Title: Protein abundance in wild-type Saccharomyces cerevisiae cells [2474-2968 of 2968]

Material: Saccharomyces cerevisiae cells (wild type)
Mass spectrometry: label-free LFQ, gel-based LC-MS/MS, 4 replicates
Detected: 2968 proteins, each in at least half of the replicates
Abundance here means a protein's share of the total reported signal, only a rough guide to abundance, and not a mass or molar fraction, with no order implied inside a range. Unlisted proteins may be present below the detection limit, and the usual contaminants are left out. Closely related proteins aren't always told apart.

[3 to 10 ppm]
AAR2; ADA2; ADD37; ADH5; ADR1; AGP1; AIM46; AIR1; ALG7; ALY2; APM1; ARG82; ARL3; ART5; ATF1; ATG13; ATG18; ATG3; ATG7; ATP14; BAR1; BCD1; BDP1; BEM3; BEM4; BER1; BET2.
BNA7; BNI4; BOI1; BOL3; BRR1; BUD14; BUD16; BUD32; BUD4; BYE1; CAC2; CAK1; CBP3; CBP4; CCL1; CDC14; CDC24; CDC25; CDC27; CDC43; CDD1; CEF1; CFT1; CFT2; CMC2; CMR1; CNB1.
COA3; COG1; COG2; COG7; COQ4; COX13; COX15; COX9; CRM2; CSM1; CTF18; CTK2; CTM1; CTO1; CTP1; CTR86; CUE3; CUE5; CUZ1; CYC3; DAD3; DAL81; DBP1; DGA1; DIB1; DIG2; DIP5.
DML1; DUN1; DUS4; DYN1; EBS1; ECM2; EFM3; ELO1; EMP46; ENT1; ENT4; ENV10; ERG28; ERJ5; ESC1; EXO70; FAB1; FAD1; FAL1; FAU1; FCF1; FCY2; FLC2; FMP10; FMP40; FMP42; FPK1.
FUB1; FYV6; FYV7; FZO1; GCR2; GIP4; GLE1; GND2; GPA2; GPB1; GRX4; GTR1; GUP1; GWT1; GYP7; HAT2; HBN1; HEH2; HIR2; HNT2; HOS3; ICE2; IMG2; IML1; IMP3; IOC4; IST1.
ISU2; IVY1; IWR1; JEM1; JIP5; JJJ1; JNM1; KCC4; KEX2; KIC1; KIN2; LAC1; LCB3; LOT5; LPL1; MAG2; MAK10; MAK3; MAM3; MDL1; MED7; MEF2; MHR1; MIC10; MIC27; MIM2; MIX23.
MKC7; MLF3; MOB2; MOD5; MOT3; MPS3; MRP10; MRP2; MRP20; MRPL27; MRPL36; MRPL50; MRPL6; MRPL9; MRPS16; MSC3; MSE1; MSF1; MSH3; MSI1; MSN4; MSS4; MST1; MTF1; MTR2; MTR3; MUD1.
MUD2; MZM1; NAM8; NAT2; NCE103; NNF2; OCA6; ORC1; ORC2; ORC3; ORC4; ORC5; OSH3; OSW7; OXA1; PAL1; PBN1; PCL6; PDC2; PDE2; PDR12; PEA2; PET127; PET191; PEX1; PFS2; PHR1.
PIH1; PIR1; POC4; POF1; POL31; POP4; POP8; POR2; PPH3; PPM2; PPN1; PPZ1; PRI2; PRK1; PRM8/PRM9; PRP22; PRP39; PSD1; PSF3; PSR1; PSY4; PTI1; PXR1; RAD27; RAD7; RAV1; RBA50.
RBS1; RDS3; REX3; RFT1; RGA2; RGC1; RIM2; RKM2; RMD1; RPC17; RPF1; RPH1; RPL22B; RQT4; RRP36; RSC1; RSM10; RSM18; RTC3; RTC5; RTN2; RTT101; RTT102; SAF1; SAM3; SCC2; SCO2.
SCY1; SDH5; SEA4; SEC6; SEG1; SET3; SGF29; SHQ1; SIR2; SIR4; SLF1; SLK19; SMC2; SMD3; SNF12; SNF5; SNP1; SNU71; SNZ1; SPC19; SPC97; SRB5; SSA3; SSL1; STE11; STE6; SWA2.
SWI1; SWI6; SYF2; SYG1; SYN8; TAD3; TCM62; TDA2; TEX1; TFB2; TGL3; TGL4; TIM10; TIM17; TIP41; TMN2; TOF2; TRE1; TRM12; TRM13; TRR2; TRS85; TY1B-LR3; UBC12; UBP13; UBX5; UFE1.
ULP1; URE2; UTP23; UTP30; VAM3; VAM6; VFA1; VID22; VID30; VPS28; VPS41; VPS51; VPS52; VPS62; VPS64; VSB1; XDJ1; YAP1; YAP1802; YBL081W; YBP2; YBR096W; YCG1; YCK1; YCK3; YCR087C-A; YDL057W.
YDL085C-A; YDR109C; YDR131C; YDR222W; YEH1; YEL043W; YGL242C; YGR021W; YHL017W; YHR122W; YIH1; YJL070C; YKL075C; YLR001C; YMR1; YMR265C; YNL011C; YNL035C; YNL193W; YNR048W; YPK2; YPK3; YPK9; YPL247C; YPR098C; YRF1-6; YTA6.
YVC1; ZRT3.

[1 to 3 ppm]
AEP2; AGC1; APC4; APL1; ARG80/MCM1; ASM4; ATG20; BAS1; BIK1; BRE2; BUD13; BUL2; BUR6; CAF40; CNE1; COA1; COQ3; COS9; CSG2; CSM3; CSN12; CTK3; DUF1.
EXO84; FYV10; FYV4; FYV8; GAP1; GIS4; GMH1; GPB2; HDA3; HOS4; HSF1; LDH1; LRG1; LRS4; LYP1; MAF1; MAG1; MET2; MHT1; MLH1; MRPL28; MRPL4; MRPL51.
MSW1; MSY1; MTW1; MXR2; NAF1; NGL1; NHA1; NPR1; NSE1; OCA5; PEX22; PEX6; PKH1; POL32; POP2; PRP28; PRP45; PTC4; PTR2; PUF2; PUS6; RAD1; RAV2.
RGA1; RGI1; RGP1; RHO5; RIT1; SAC7; SAD1; SEC11; SEC9; SGF73; SHY1; SIP5; SLM5; SMB1; SNX41; SPC110; SPC42; SPC98; SPO14; SSL2; SSN3; STB1; STU1.
SWC3; SWC5; TAZ1; TEL2; TNA1; TPO5; UFO1; VHR1; VPS3; VPS30; VTH2/VTH1; YDR248C; YDR444W; YLR345W; YMR087W; YND1.

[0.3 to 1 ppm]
CWC21; HSV2; MIL1; PZF1; RAD30; SBE22; YNL320W.